## NAP1L4 – Nucleosome assembly protein 1 like 4 in Macaca mulatta [A0A1D5R076]

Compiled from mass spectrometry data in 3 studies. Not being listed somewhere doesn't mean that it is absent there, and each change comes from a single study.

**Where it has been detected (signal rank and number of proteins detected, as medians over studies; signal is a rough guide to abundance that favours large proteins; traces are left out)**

  dorsolateral prefrontal cortex; rank 330 of 1100 (1 study)
  hippocampus; rank 880 of 5800 (1 study)
  thymus; rank 980 of 6800 (1 study)
  hypothalamus; rank 950 of 6100 (1 study)
  supramarginal gyrus; rank 1000 of 6200 (1 study)
  skin of back; rank 960 of 5300 (1 study)
  superior temporal gyrus; rank 1100 of 6000 (1 study)
  ovary; rank 950 of 4400 (1 study)
  fallopian tube; rank 1200 of 6400 (1 study)
  duodenum; rank 1100 of 5900 (1 study)
  heart; rank 880 of 3300 (1 study)
  uterus; rank 1100 of 4800 (1 study)
  frontal pole; rank 1200 of 6000 (1 study)
  aortic arch; rank 1100 of 4800 (1 study)
  ileocecum; rank 1200 of 5300 (1 study)
  stomach; rank 1300 of 6600 (1 study)
  carotid artery; rank 1100 of 4500 (1 study)
  adrenal gland; rank 1400 of 7100 (1 study)
  cecum; rank 1400 of 6500 (1 study)
  lung; rank 1300 of 6200 (1 study)
  pancreas; rank 1300 of 5300 (1 study)
  kidney; rank 1400 of 5900 (1 study)
  facial skin; rank 1100 of 3400 (1 study)
  primary visual cortex; rank 700 of 1200 (1 study)
  entorhinal cortex; rank 740 of 1300 (1 study)
  spleen; rank 1700 of 6400 (1 study)
  femoral artery; rank 1300 of 3500 (1 study)
  liver; rank 1600 of 4900 (1 study)
  skeletal muscle; rank 1100 of 2000 (1 study)
  femoral vein; rank 1500 of 3300 (1 study)
  thyroid gland; rank 2000 of 5000 (1 study)
  pituitary gland; rank 2400 of 7200 (1 study)

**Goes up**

  water-insoluble vs water-soluble fraction, young, in lens nucleus of female rhesus macaques: 5.3× (n=4)